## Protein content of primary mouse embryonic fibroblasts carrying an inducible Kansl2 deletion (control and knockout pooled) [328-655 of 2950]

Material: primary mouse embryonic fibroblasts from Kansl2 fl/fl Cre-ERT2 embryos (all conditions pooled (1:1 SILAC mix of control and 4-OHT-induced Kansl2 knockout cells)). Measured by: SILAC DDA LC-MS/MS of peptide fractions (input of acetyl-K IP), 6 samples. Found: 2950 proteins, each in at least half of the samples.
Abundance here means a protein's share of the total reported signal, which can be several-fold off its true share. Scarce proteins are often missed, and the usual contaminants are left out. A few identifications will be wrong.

Rank,Gene,Description,Abundance (ppm),Seen in
328,Rpl35a,Large ribosomal subunit protein eL33,470,6/6
329,Ptk7,Inactive tyrosine-protein kinase 7,470,6/6
330,Hnrnph1,Heterogeneous nuclear ribonucleoprotein H,470,6/6
331,Hmga2,High mobility group protein HMGI-C,470,6/6
332,Eif2s1,Eukaryotic translation initiation factor 2 subunit 1,470,6/6
333,Rpl27a,Large ribosomal subunit protein uL15,470,6/6
334,Serpinb6,Serpin B6,460,6/6
335,Mrc2,C-type mannose receptor 2,460,6/6
336,Cavin2,Caveolae-associated protein 2,460,6/6
337,Actr3,Actin-related protein 3,460,6/6
338,Copa,Coatomer subunit alpha,460,6/6
339,Gng12,Guanine nucleotide-binding protein G(I)/G(S)/G(O) subunit gamma-12,460,6/6
340,Arf4,ADP-ribosylation factor 4,460,6/6
341,Rpl22,Large ribosomal subunit protein eL22,450,6/6
342,Stip1,Stress-induced-phosphoprotein 1,450,6/6
343,Atp5f1c,"ATP synthase F(1) complex subunit gamma, mitochondrial",450,6/6
344,Rap1b,Ras-related protein Rap-1b,450,6/6
345,H1-5,Histone H1.5,450,6/6
346,Eef1b,Elongation factor 1-beta,450,6/6
347,Clic1,Chloride intracellular channel protein 1,440,6/6
348,Rcn2,Reticulocalbin-2,440,6/6
349,Rps27l,Small ribosomal subunit protein eS27-like,440,6/6
350,Ppp2r1a,Serine/threonine-protein phosphatase 2A 65 kDa regulatory subunit A alpha isoform,440,6/6
351,Dhx9,ATP-dependent RNA helicase A,440,6/6
352,Rps26,Small ribosomal subunit protein eS26,440,6/6
353,Rpl10/Rpl10l,Large ribosomal subunit protein uL16,440,6/6
354,Sec22b,Vesicle-trafficking protein SEC22b,430,6/6
355,Cox4i1,"Cytochrome c oxidase subunit 4 isoform 1, mitochondrial",430,6/6
356,Rpl36,Large ribosomal subunit protein eL36,430,6/6
357,Cox5a,"Cytochrome c oxidase subunit 5A, mitochondrial",430,6/6
358,Pgrmc1,Membrane-associated progesterone receptor component 1,430,6/6
359,Esd,S-formylglutathione hydrolase,430,6/6
360,Vps35,Vacuolar protein sorting-associated protein 35,430,6/6
361,Fhl1,Four and a half LIM domains protein 1,430,6/6
362,S100a10,Protein S100-A10,420,6/6
363,Igfbp2,Insulin-like growth factor-binding protein 2,420,6/6
364,Gnb2,Guanine nucleotide-binding protein G(I)/G(S)/G(T) subunit beta-2,420,6/6
365,Psma4,Proteasome subunit alpha type-4,420,6/6
366,Acly,ATP-citrate synthase,420,6/6
367,Rab6a/Rab6b,Ras-related protein Rab-6A,420,6/6
368,Pa2g4,Proliferation-associated protein 2G4,420,6/6
369,Itm2b,Integral membrane protein 2B,420,6/6
370,Mybbp1a,Myb-binding protein 1A,410,6/6
371,Uso1,General vesicular transport factor p115,410,6/6
372,Rpl27,Large ribosomal subunit protein eL27,410,6/6
373,Rpl30,Large ribosomal subunit protein eL30,410,6/6
374,Dbn1,Drebrin,410,6/6
375,Mmp14,Matrix metalloproteinase-14,400,6/6
376,Rpl32,Large ribosomal subunit protein eL32,400,6/6
377,Clta,Clathrin light chain A,400,6/6
378,Arhgdia,Rho GDP-dissociation inhibitor 1,400,6/6
379,Eif3a,Eukaryotic translation initiation factor 3 subunit A,400,6/6
380,Erp44,Endoplasmic reticulum resident protein 44,400,6/6
381,Eif5a,Eukaryotic translation initiation factor 5A-1,400,6/6
382,Copb2,Coatomer subunit beta',400,6/6
383,Arf1/Arf3,ADP-ribosylation factor 1,400,6/6
384,Syncrip,Heterogeneous nuclear ribonucleoprotein Q,400,6/6
385,Atp5pb,"ATP synthase peripheral stalk subunit b, mitochondrial",390,6/6
386,Rps28,Small ribosomal subunit protein eS28,390,6/6
387,Gns,N-acetylglucosamine-6-sulfatase,390,6/6
388,Cat,Catalase,390,6/6
389,Eif2s3x,"Eukaryotic translation initiation factor 2 subunit 3, X-linked",390,6/6
390,Cemip,Cell migration-inducing and hyaluronan-binding protein,390,6/6
391,Idh3a,"Isocitrate dehydrogenase [NAD] subunit alpha, mitochondrial",380,6/6
392,Rhoa,Transforming protein RhoA,380,6/6
393,Tmed9,Transmembrane emp24 domain-containing protein 9,380,6/6
394,Psmd2,26S proteasome non-ATPase regulatory subunit 2,380,6/6
395,Pdlim5,PDZ and LIM domain protein 5,380,6/6
396,Dld,"Dihydrolipoyl dehydrogenase, mitochondrial",380,6/6
397,Srsf1,Serine/arginine-rich splicing factor 1,380,6/6
398,Plod3,Multifunctional procollagen lysine hydroxylase and glycosyltransferase LH3,380,6/6
399,Vapa,Vesicle-associated membrane protein-associated protein A,370,6/6
400,Fstl1,Follistatin-related protein 1,370,6/6
401,Ddx3x/D1Pas1,ATP-dependent RNA helicase DDX3X,370,6/6
402,Tufm,"Elongation factor Tu, mitochondrial",370,6/6
403,Pdhb,"Pyruvate dehydrogenase E1 component subunit beta, mitochondrial",360,6/6
404,Fus,RNA-binding protein FUS,360,6/6
405,Rars1,"Arginine--tRNA ligase, cytoplasmic",360,6/6
406,Atp6v1b2,"V-type proton ATPase subunit B, brain isoform",360,6/6
407,Nucb1,Nucleobindin-1,360,6/6
408,Pdlim1,PDZ and LIM domain protein 1,360,6/6
409,Rab18,Ras-related protein Rab-18,360,6/6
410,Pdia5,Protein disulfide-isomerase A5,360,6/6
411,Psmc2,26S proteasome regulatory subunit 7,360,6/6
412,Cnpy2,Protein canopy homolog 2,360,6/6
413,Capn2,Calpain-2 catalytic subunit,360,6/6
414,Immt,MICOS complex subunit Mic60,360,6/6
415,Rps15a,Small ribosomal subunit protein uS8,360,6/6
416,Col11a1,Collagen alpha-1(XI) chain,350,6/6
417,Prmt1,Protein arginine N-methyltransferase 1,350,6/6
418,Sec61b,Protein transport protein Sec61 subunit beta,350,6/6
419,Mvp,Major vault protein,350,6/6
420,Pdlim7,PDZ and LIM domain protein 7,350,6/6
421,Ap2m1,AP-2 complex subunit mu,350,6/6
422,Csrp1,Cysteine and glycine-rich protein 1,350,6/6
423,Septin2,Septin-2,350,6/6
424,Hnrnpab,Heterogeneous nuclear ribonucleoprotein A/B,350,6/6
425,Atl3,Atlastin-3,350,6/6
426,Gba1,Lysosomal acid glucosylceramidase,350,6/6
427,Acot9/Acot10,"Acyl-coenzyme A thioesterase 9, mitochondrial",350,6/6
428,Asph,Aspartyl/asparaginyl beta-hydroxylase,350,6/6
429,Psma6,Proteasome subunit alpha type-6,350,6/6
430,Mlec,Malectin,350,6/6
431,Fhl2,Four and a half LIM domains protein 2,350,6/6
432,Tpp2,Tripeptidyl-peptidase 2,340,6/6
433,Nono,Non-POU domain-containing octamer-binding protein,340,6/6
434,Rps13,Small ribosomal subunit protein uS15,340,6/6
435,Rbm3,RNA-binding protein 3,340,6/6
436,Cse1l,Exportin-2,340,6/6
437,Actbl2,Beta-actin-like protein 2,340,5/6
438,Il6st,Interleukin-6 receptor subunit beta,340,6/6
439,H1-4,Histone H1.4,340,6/6
440,Sec31a,Protein transport protein Sec31A,340,6/6
441,Arl8b,ADP-ribosylation factor-like protein 8B,340,6/6
442,Hsd17b12,Very-long-chain 3-oxoacyl-CoA reductase,340,6/6
443,Rpl18a,Large ribosomal subunit protein eL20,340,6/6
444,Rai14,Ankycorbin,330,6/6
445,Mesd,LRP chaperone MESD,330,6/6
446,Lrpprc,"Leucine-rich PPR motif-containing protein, mitochondrial",330,6/6
447,Ikbip,Inhibitor of nuclear factor kappa-B kinase-interacting protein,330,6/6
448,Prdx5,"Peroxiredoxin-5, mitochondrial",330,6/6
449,Lima1,LIM domain and actin-binding protein 1,330,6/6
450,Rab2a,Ras-related protein Rab-2A,330,6/6
451,Ogdh,2-oxoglutarate dehydrogenase complex component E1,330,6/6
452,Arpc1b,Actin-related protein 2/3 complex subunit 1B,330,6/6
453,Sgpl1,Sphingosine-1-phosphate lyase 1,330,6/6
454,Cbr2,Carbonyl reductase [NADPH] 2,330,6/6
455,Cspg4,Chondroitin sulfate proteoglycan 4,330,6/6
456,Erh,Enhancer of rudimentary homolog,330,6/6
457,Pebp1,Phosphatidylethanolamine-binding protein 1,330,6/6
458,Hsd17b10,3-hydroxyacyl-CoA dehydrogenase type-2,330,6/6
459,Utrn,Utrophin,330,6/6
460,Lars1,"Leucine--tRNA ligase, cytoplasmic",330,6/6
461,Mtch2,Mitochondrial carrier homolog 2,330,6/6
462,Dnaja1,DnaJ homolog subfamily A member 1,320,6/6
463,Pcolce,Procollagen C-endopeptidase enhancer 1,320,6/6
464,Actr2,Actin-related protein 2,320,6/6
465,Cd81,CD81 antigen,320,6/6
466,Esyt1,Extended synaptotagmin-1,320,6/6
467,Dlst,"Dihydrolipoyllysine-residue succinyltransferase component of 2-oxoglutarate dehydrogenase complex, mitochondrial",320,6/6
468,Arfgap3,ADP-ribosylation factor GTPase-activating protein 3,320,6/6
469,Rbmxl1/Rbmx,"RNA binding motif protein, X-linked-like-1",310,6/6
470,Arpc2,Actin-related protein 2/3 complex subunit 2,310,6/6
471,Stt3a,Dolichyl-diphosphooligosaccharide--protein glycosyltransferase subunit STT3A,310,6/6
472,Prdx4,Peroxiredoxin-4,310,6/6
473,Pdgfrb,Platelet-derived growth factor receptor beta,310,6/6
474,Pdha1,"Pyruvate dehydrogenase E1 component subunit alpha, somatic form, mitochondrial",310,6/6
475,Sqstm1,Sequestosome-1,310,6/6
476,G3bp1,Ras GTPase-activating protein-binding protein 1,310,6/6
477,Vcam1,Vascular cell adhesion protein 1,310,6/6
478,Arcn1,Coatomer subunit delta,310,6/6
479,Ddost,Dolichyl-diphosphooligosaccharide--protein glycosyltransferase 48 kDa subunit,310,6/6
480,Gls,"Glutaminase kidney isoform, mitochondrial",310,6/6
481,Acadsb,"Short/branched chain specific acyl-CoA dehydrogenase, mitochondrial",310,6/6
482,Trim28,Transcription intermediary factor 1-beta,300,6/6
483,Ppp1cb,Serine/threonine-protein phosphatase PP1-beta catalytic subunit,300,6/6
484,Eif2s2,Eukaryotic translation initiation factor 2 subunit 2,300,6/6
485,Elavl1,ELAV-like protein 1,300,6/6
486,Prdx6,Peroxiredoxin-6,300,6/6
487,Psmd1,26S proteasome non-ATPase regulatory subunit 1,300,6/6
488,Pcyox1,Prenylcysteine oxidase 1,300,6/6
489,Macroh2a1,Core histone macro-H2A.1,290,6/6
490,Gars1,Glycine--tRNA ligase,290,6/6
491,Sdhb,"Succinate dehydrogenase [ubiquinone] iron-sulfur subunit, mitochondrial",290,6/6
492,Ifitm3,Interferon-induced transmembrane protein 3,290,6/6
493,Uqcrc2,"Cytochrome b-c1 complex subunit 2, mitochondrial",290,6/6
494,Glipr2,Golgi-associated plant pathogenesis-related protein 1,290,6/6
495,Napa,Alpha-soluble NSF attachment protein,290,6/6
496,Matr3,Matrin-3,290,6/6
497,St13,Hsc70-interacting protein,290,6/6
498,Grn,Progranulin,290,6/6
499,Idh1,Isocitrate dehydrogenase [NADP] cytoplasmic,290,6/6
500,Erlin2,Erlin-2,290,6/6
501,Copb1,Coatomer subunit beta,280,6/6
502,Reep5,Receptor expression-enhancing protein 5,280,6/6
503,Prdx3,"Thioredoxin-dependent peroxide reductase, mitochondrial",280,6/6
504,Lman1,Protein ERGIC-53,280,6/6
505,Snrpd2,Small nuclear ribonucleoprotein Sm D2,280,6/6
506,Ap2a1,AP-2 complex subunit alpha-1,280,6/6
507,Hnrnpc,Heterogeneous nuclear ribonucleoproteins C1/C2,280,6/6
508,Eif4g1,Eukaryotic translation initiation factor 4 gamma 1,280,6/6
509,Cand1,Cullin-associated NEDD8-dissociated protein 1,280,6/6
510,Hp1bp3,Heterochromatin protein 1-binding protein 3,270,6/6
511,Atp6v0d1,V-type proton ATPase subunit d 1,270,6/6
512,Tm9sf3,Transmembrane 9 superfamily member 3,270,6/6
513,Cox5b,"Cytochrome c oxidase subunit 5B, mitochondrial",270,6/6
514,Lamb1,Laminin subunit beta-1,270,6/6
515,Uqcrc1,"Cytochrome b-c1 complex subunit 1, mitochondrial",270,6/6
516,Cdc42,Cell division control protein 42 homolog,270,6/6
517,Itgav,Integrin alpha-V,270,6/6
518,Pgd,"6-phosphogluconate dehydrogenase, decarboxylating",270,6/6
519,Csrp2,Cysteine and glycine-rich protein 2,270,6/6
520,Coro1b,Coronin-1B,270,6/6
521,Sfxn3,Sideroflexin-3,270,6/6
522,Rplp1,Large ribosomal subunit protein P1,260,6/6
523,Ahnak2,,260,6/6
524,Rpl36a,Large ribosomal subunit protein eL42,260,6/6
525,Ppic,Peptidyl-prolyl cis-trans isomerase C,260,6/6
526,Srprb,Signal recognition particle receptor subunit beta,260,6/6
527,Gsto1,Glutathione S-transferase omega-1,260,6/6
528,S100a11,Protein S100-A11,260,6/6
529,Txn,Thioredoxin,260,6/6
530,Fscn1,Fascin,260,6/6
531,Picalm,Phosphatidylinositol-binding clathrin assembly protein,260,6/6
532,Lman2,Vesicular integral-membrane protein VIP36,260,6/6
533,Khsrp,Far upstream element-binding protein 2,260,6/6
534,Cyb5a,Cytochrome b5,260,6/6
535,Psmb6,Proteasome subunit beta type-6,260,6/6
536,Ehd1,EH domain-containing protein 1,260,6/6
537,Dcn,Decorin,260,5/6
538,Tmed10,Transmembrane emp24 domain-containing protein 10,260,6/6
539,Psma5,Proteasome subunit alpha type-5,250,6/6
540,Asah1,Acid ceramidase,250,6/6
541,Lpp,Lipoma-preferred partner homolog,250,6/6
542,Idh3b,Isocitrate dehydrogenase,250,6/6
543,Ssb,Lupus La protein homolog,250,6/6
544,Rpl37a,Large ribosomal subunit protein eL43,250,6/6
545,Plxnb2,Plexin-B2,250,6/6
546,Lrpap1,Alpha-2-macroglobulin receptor-associated protein,250,6/6
547,Fermt2,Fermitin family homolog 2,250,6/6
548,Rpl34,Large ribosomal subunit protein eL34,250,6/6
549,Eif3b,Eukaryotic translation initiation factor 3 subunit B,250,6/6
550,Ero1a,ERO1-like protein alpha,250,6/6
551,Scp2,Sterol carrier protein 2,250,6/6
552,Echs1,"Enoyl-CoA hydratase, mitochondrial",250,6/6
553,Rpl17,Large ribosomal subunit protein uL22,250,6/6
554,Gorasp2,Golgi reassembly-stacking protein 2,250,6/6
555,Vars1,Valine--tRNA ligase,250,6/6
556,Mtco2,Cytochrome c oxidase subunit 2,240,6/6
557,Uqcrfs1,"Cytochrome b-c1 complex subunit Rieske, mitochondrial",240,6/6
558,Sec62,Translocation protein SEC62,240,6/6
559,Srsf2,Serine/arginine-rich splicing factor 2,240,6/6
560,Dars1,"Aspartate--tRNA ligase, cytoplasmic",240,6/6
561,Pitrm1,"Presequence protease, mitochondrial",240,6/6
562,Psmb5,Proteasome subunit beta type-5,240,6/6
563,Lnpep,Leucyl-cystinyl aminopeptidase,240,6/6
564,Acadl,"Long-chain specific acyl-CoA dehydrogenase, mitochondrial",240,6/6
565,Surf4,Surfeit locus protein 4,240,6/6
566,Rtcb,RNA-splicing ligase RtcB homolog,240,6/6
567,Lasp1,LIM and SH3 domain protein 1,240,6/6
568,Scarb2,Lysosome membrane protein 2,240,6/6
569,Iars1,"Isoleucine--tRNA ligase, cytoplasmic",240,6/6
570,Crtap,Cartilage-associated protein,240,6/6
571,Tinagl1,Tubulointerstitial nephritis antigen-like,230,6/6
572,Srsf3,Serine/arginine-rich splicing factor 3,230,6/6
573,Psmd13,26S proteasome non-ATPase regulatory subunit 13,230,6/6
574,Gstp1/Gstp2,Glutathione S-transferase P 1,230,6/6
575,Capns1,Calpain small subunit 1,230,6/6
576,Caprin1,Caprin-1,230,6/6
577,Tubb2a,Tubulin beta-2A chain,230,6/6
578,Niban1,Protein Niban 1,230,6/6
579,Atp6v1g1,V-type proton ATPase subunit G 1,230,6/6
580,Psmc3,26S proteasome regulatory subunit 6A,230,6/6
581,Nop58,Nucleolar protein 58,230,6/6
582,Ahcy,Adenosylhomocysteinase,230,6/6
583,Rab10,Ras-related protein Rab-10,230,6/6
584,Flot1,Flotillin-1,230,6/6
585,Timp3,Metalloproteinase inhibitor 3,220,6/6
586,Rps24,Small ribosomal subunit protein eS24,220,6/6
587,Vapb,Vesicle-associated membrane protein-associated protein B,220,6/6
588,Nars1,"Asparagine--tRNA ligase, cytoplasmic",220,6/6
589,Clic4,Chloride intracellular channel protein 4,220,6/6
590,Colgalt1,Procollagen galactosyltransferase 1,220,6/6
591,Copg1,Coatomer subunit gamma-1,220,6/6
592,Synpo,Synaptopodin,220,6/6
593,Psat1,Phosphoserine aminotransferase,220,6/6
594,Sacm1l,Phosphatidylinositol-3-phosphatase SAC1,220,6/6
595,Acaa1a/Acaa1b,"3-ketoacyl-CoA thiolase A, peroxisomal",220,6/6
596,Psma7,Proteasome subunit alpha type-7,220,6/6
597,Ctps1,CTP synthase 1,220,6/6
598,Arl6ip5,PRA1 family protein 3,220,6/6
599,Thbd,Thrombomodulin,220,6/6
600,Pcbp2,Poly(rC)-binding protein 2,220,6/6
601,Snu13,NHP2-like protein 1,220,6/6
602,Cpe,Carboxypeptidase E,220,6/6
603,FAM120A,Constitutive coactivator of PPAR-gamma-like protein 1,210,6/6
604,Tmem106b,Transmembrane protein 106B,210,6/6
605,Tspan6,Tetraspanin-6,210,6/6
606,Ssr1,Translocon-associated protein subunit alpha,210,6/6
607,Gnas,Guanine nucleotide-binding protein G(s) subunit alpha isoforms short,210,6/6
608,Hspb1,Heat shock protein beta-1,210,6/6
609,Ddx39b,Spliceosome RNA helicase Ddx39b,210,6/6
610,Psmd11,26S proteasome non-ATPase regulatory subunit 11,210,6/6
611,Ctsl,Procathepsin L,210,6/6
612,Psmd3,26S proteasome non-ATPase regulatory subunit 3,210,6/6
613,Cd44,CD44 antigen,200,6/6
614,Ktn1,Kinectin,200,6/6
615,Atp6v1e1,V-type proton ATPase subunit E 1,200,6/6
616,Rab5c,Ras-related protein Rab-5C,200,6/6
617,Psmb4,Proteasome subunit beta type-4,200,6/6
618,Lonp1,"Lon protease homolog, mitochondrial",200,6/6
619,Maob,Amine oxidase [flavin-containing] B,200,6/6
620,Eif3e,Eukaryotic translation initiation factor 3 subunit E,200,6/6
621,Eif3l,Eukaryotic translation initiation factor 3 subunit L,200,6/6
622,Hmox1,Heme oxygenase 1,200,6/6
623,Psmc5,26S proteasome regulatory subunit 8,200,6/6
624,Psma3,Proteasome subunit alpha type-3,200,6/6
625,Ipo5,Importin-5,200,6/6
626,Ptges3,Prostaglandin E synthase 3,200,6/6
627,Kif5b,Kinesin-1 heavy chain,200,6/6
628,Hm13,Signal peptide peptidase,200,6/6
629,Akr1a1,Aldo-keto reductase family 1 member A1,200,6/6
630,Cdh11,Cadherin-11,200,6/6
631,Mtdh,Protein LYRIC,200,6/6
632,Arpc5,Actin-related protein 2/3 complex subunit 5,200,6/6
633,Esyt2,Extended synaptotagmin-2,200,6/6
634,Crip2,Cysteine-rich protein 2,200,6/6
635,Yars1,"Tyrosine--tRNA ligase, cytoplasmic",190,6/6
636,Sar1a,Small COPII coat GTPase SAR1A,190,6/6
637,Atp6v0a1,V-type proton ATPase 116 kDa subunit a 1,190,6/6
638,Ncam1,Neural cell adhesion molecule 1,190,6/6
639,Ergic1,Endoplasmic reticulum-Golgi intermediate compartment protein 1,190,6/6
640,Rpl21,Large ribosomal subunit protein eL21,190,6/6
641,Coro1c,Coronin-1C,190,6/6
642,Mprip,Myosin phosphatase Rho-interacting protein,190,6/6
643,Fh,"Fumarate hydratase, mitochondrial",190,6/6
644,Mapre1,Microtubule-associated protein RP/EB family member 1,190,6/6
645,Eif3c,Eukaryotic translation initiation factor 3 subunit C,190,6/6
646,Prpf19,Pre-mRNA-processing factor 19,190,6/6
647,Ndufs1,"NADH-ubiquinone oxidoreductase 75 kDa subunit, mitochondrial",190,6/6
648,Ddx1,ATP-dependent RNA helicase DDX1,190,6/6
649,Rras2,Ras-related protein R-Ras2,190,6/6
650,Pld3,5'-3' exonuclease PLD3,190,6/6
651,Gna11,Guanine nucleotide-binding protein subunit alpha-11,190,6/6
652,Npr3,Atrial natriuretic peptide receptor 3,190,6/6
653,Vamp3/Vamp2,Vesicle-associated membrane protein 3,190,6/6
654,Igf2bp3,Insulin-like growth factor 2 mRNA-binding protein 3,190,6/6
655,Arpc4,Actin-related protein 2/3 complex subunit 4,190,6/6